Zymomonas mobilis ZMO2023 (peptidoglycan lytic exotransglycosylase)

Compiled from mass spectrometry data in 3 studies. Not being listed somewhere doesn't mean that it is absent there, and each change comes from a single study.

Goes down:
cellobiose-adapted growth vs glucose growth, in extracellular fraction (culture supernatant) of Zymomonas mobilis ZM4 expressing Caulobacter crescentus glycosyl hydrolase GH3: quantified only in glucose (n=3)
6 h vs first sample during ammonium-limited shift to N2 fixation, in anaerobic minimal-medium cultures of Zymomonas mobilis ZM4 grown on glucose: 2.3-fold (n=3)
25% hydrolysate vs minimal medium, in Zymomonas mobilis ZM4 cultures grown anaerobically: 1.7-fold (n=3)
50% hydrolysate vs minimal medium, in Zymomonas mobilis ZM4 cultures grown anaerobically: 1.6-fold (n=3)
0.8 M ethanol vs untreated minimal medium, in Zymomonas mobilis ZM4 cultures grown anaerobically: 2-fold (n=3)
0.1 M isobutanol vs untreated minimal medium, in Zymomonas mobilis ZM4 cultures grown anaerobically: 1.8-fold (n=4)